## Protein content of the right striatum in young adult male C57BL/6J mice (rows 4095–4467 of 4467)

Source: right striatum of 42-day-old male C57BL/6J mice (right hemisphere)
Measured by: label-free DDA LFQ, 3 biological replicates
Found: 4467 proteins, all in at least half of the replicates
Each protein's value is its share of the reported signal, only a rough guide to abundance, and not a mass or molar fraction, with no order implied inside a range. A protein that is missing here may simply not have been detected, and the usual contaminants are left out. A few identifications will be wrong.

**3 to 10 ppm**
Acan
Acsl4
Afg1l
Agps
Aifm3
Aldh1a7
Ankle2
Ankrd17
Ap1ar
Arid1b
Asph
Brinp2
C9orf72
Casp3
Cd44
Cdc26
Cdk14
Cnot10
Cpne9
Ctdp1
Cyp51a1
Dcakd
Dcp1a
Degs1
Dennd1a
Dkk3
Dus3l
Dut
Dyrk1a
Fars2
Fbxo6
Foxred1
Garem1
Gfm2
Gosr1
Gpr52
Hikeshi
Hmgn1
Igfbp4
Ikbkb
Ip6k1
Itgam
Kiaa0319l
Lama2
Lclat1
Ldah
Lnpep
Lrrc20
Lrrc8b
Lsm1
Matk
Mef2d
Mpv17l
Mrpl24
Mrpl41
Mrpl43
Mrpl49
Mtmr12
Naa25
Numb
Nup50
Nup54
Odr4
Pabpc4
Pag1
Pak5
Pcbd2
Pgm2
Phkb
Plppr2
Plxnc1
Polr2c
Polr2h
Ppp4r2
Prkci
Psmf1
Qrich1
R3hdm2
Ripor2
Rmnd5a
Sdc4
Sdf4
Sdk2
Sec61g
Slc25a44
Slitrk5
Supt6h
Sypl1
Tamalin
Tapt1
Tax1bp1
Tbc1d5
Tex264
Tmed8
Tmem222
Tmem94
Tspyl4
Txlna
Upf3b
Vma22
Wasf2
Wdr17
Znf330

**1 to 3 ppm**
Abcg2
Abi3
Acap3
Acvr1c
Alkbh7
Apc2
Arhgef1
Arhgef10
Arhgef17
Arxes2/Arxes1
Atg13
Atp2c1
Atpaf2
Bloc1s2
Bola3
C78339
Cacna1i
Carmil1
Ccnyl1
Cda
Cdk5r1
Cdk5rap3
Celf5
Cep97
Cfap20
Chmp1a
Chmp2b
Clic6
Clip3
Clpx
Cog2
Cog5
Commd10
Cox15
Cpne3
Cpsf2
Cpsf7
Crybb1
Csmd1
Csnk1g1
Ctage5
Cttnbp2nl
Custos
Cwc15
Cwc27
Cybc1
Dcc
Ddx21
Dnajc16
Dnlz
Dop1a
Dph2
Dpm1
Dym
Egfr
Eml4
Entpd3
Epha7
Ephb1
Fam234a
Fbxo4
Fgf1
Fhl2
Fnip1/Fnip2
Focad
Gabrb1
Galt
Gfpt1
Gfra1
Gigyf1
Glcci1
Glmn
Glrx2
Golga7
Golgb1
Gpr89
Gpt
Grik5
Grip2
Gsg1l
Gtf2f1
Gtf3c3
H1fx
Hbs1l
Hecw1
Hs1bp3
Hscb
Igsf9b
Ikbkg
Ilkap
Ints4
Ipcef1
Ipo11
Ipo13
Iqgap1
Islr2
Itgb1bp1
Ivns1abp
Jagn1
Jakmip1
Jam2
Jph4
Kbtbd2
Kcnn3
Kcnt1
Kif13b
Kptn
Kti12
Lamtor4
Lima1
Lpcat1
Lrrk2
Lsm6
Maea
Magi3
Man2a2
Map4k2
Mapk14
Meis2
Mettl13
mKIAA0224
Mpdu1
Mrfap1
Mrpl28
Mrpl57
Mrpl58
Mrps14
Mrps15
Mtatp6
Mvp
Naa30
Neu4
Nol11
Npepl1
Nrip2
Nub1
Nubp1
Nubp2
Nudt4
Nup160
Nup188
Nup43
Oxld1
Pbx1
Pcbp4
Pcdhgc3
Pcif1
Pcyt1a/Pcyt1b
Pdcd4
Phkg1
Pi4kb
Pik3cb
Pip4p1/Pip4p2
Plaat3
Pld1
Pnkp
Pofut2
Polr2a
Ppat
Ppih
Prkag1
Prkch
Prkra
Prp4k
Prpf3
Prpf38b
Ptbp3
Ptdss1
Ptpn1
Pum1
Pycard
Pygl
Rab2b
Rab30
Raf1
Rbm10
Rbm12
Rbm15
Rbm17
Rbm42
Rbm5
Rictor
Rnf114
Rnf25
Rnf34
Sart1
Sash1
Scamp2
Seh1l
Senp8
Sez6l
Sh3pxd2a
Sirt3
Slc10a4
Slc12a9
Slc25a14/Slc25a30
Slc26a6
Slc33a1
Slc35g2
Slc39a6
Slc6a6
Sltm
Smad2/Smad3
Smarca5
Smchd1
Smg9
Snx7
Sos1
Spag7
Spire1
Srpk1
Srpra
St8sia3
Stag2
Stau1
Stk25
Susd5
Tbc1d22a
Tcf20
Tfip11
Tha1
Tiam1
Timm17b
Tmem38a
Tmem63b
Tnrc6b
Tor1aip1
Tpmt
Tprkb
Trappc13
Trim33
Trp53i11
Tspan9
Ttc5
Txndc9
Ubr1
Utrn
Vasp
Vkorc1
Vps37a
Vps41
Vps8
Vps9d1
Wars2
Wbp4
Wwox
Xkr4
Xpot
Zbtb8os
Zc3h18
Zc3h4
Zdhhc5
Znf512
Zw10
Zwint

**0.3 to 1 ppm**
Astn2
Ccdc90b
Cpsf1
Ctc1
Eeig1
Elapor1
Gspt2
Heph
Lrrc1
Pcid2
Ptprt
Serpinb9
Slc25a35
Tcof1
Tmcc1